Title: PF3D7_0312300, 26S proteasome regulatory subunit RPN12, putative, Plasmodium falciparum

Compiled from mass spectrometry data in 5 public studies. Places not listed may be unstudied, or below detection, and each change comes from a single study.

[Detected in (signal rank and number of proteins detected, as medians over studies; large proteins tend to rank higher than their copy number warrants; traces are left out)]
cultured cells; rank 790 of 3800 (2 studies, 620 to 960)
asexual blood stage (Plasmodium falciparum with Homo sapiens); rank 1300 of 5900 (1 study)
stage V gametocytes; rank 1300 of 2300 (1 study)
gametocytes; rank 2600 of 4700 (1 study)

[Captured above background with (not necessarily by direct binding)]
PfSAMS-GFP-BirA pull-down vs wild-type NF54 control pull-down, in streptavidin pull-downs from schizont-stage Plasmodium falciparum NF54 parasites cultured in human erythrocytes: quantified only in PfSAMS BioID (n=3)